## nfi Endonuclease V, Escherichia coli

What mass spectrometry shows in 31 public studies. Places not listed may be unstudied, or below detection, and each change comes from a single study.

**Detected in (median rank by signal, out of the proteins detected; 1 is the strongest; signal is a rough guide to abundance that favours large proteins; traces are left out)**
- cultured cells  #1200 of 2100 (24 studies, middle half 1000 to 1400)
- cultured cells (Escherichia coli with Escherichia phage hildybeyeler)  #1300 of 2400 (1 study)
- cultured cells (Escherichia coli with Piromyces finnis)  #1100 of 1600 (1 study)
- cultured cells (Escherichia coli with Escherichia virus T7)  #1500 of 2700 (1 study)
- biofilm  #1400 of 2100 (2 studies, 1100 to 1700)

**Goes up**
- exponential phase vs lag phase — OOPS interphase (protein-RNA adducts) from UV-cross-linked Escherichia coli K-12 DH5α cells grown in M9LB medium — 1.5-fold (n=3)

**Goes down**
- 90 min outgrowth vs stationary phase (0 min) — Escherichia coli K-12 cells growing in LB — 4.3-fold (n=2)
- early stationary phase vs exponential phase — OOPS interphase (protein-RNA adducts) from UV-cross-linked Escherichia coli K-12 DH5α cells grown in M9LB medium — 1.3-fold (n=3)
- hfq deletion vs wild type — Escherichia coli K-12 MG1655 cells grown in Gutnick minimal medium and nitrogen-starved for 24 h — 1.7-fold (n=3)
- evolved K4Me1 vs K4e parental strain, during mevalonate production — engineered formatotrophic Escherichia coli K4 strains carrying the mevalonate pathway plasmid — 1.7-fold (n=4)
- evolved K4Me2 vs K4e parental strain, during mevalonate production — engineered formatotrophic Escherichia coli K4 strains carrying the mevalonate pathway plasmid — 1.6-fold (n=4)
- 0.05 mM IPTG vs no IPTG, phaB plasmid — engineered E. coli strain MX203 cultures — 1.9-fold (n=3)

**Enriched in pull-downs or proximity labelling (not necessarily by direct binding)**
- RpoB-SPA pull-down vs untagged K12 mock pull-down — anti-FLAG pull-downs from Escherichia coli K12 lysate with TEV elution — 6.3-fold (n=3, technical repeats)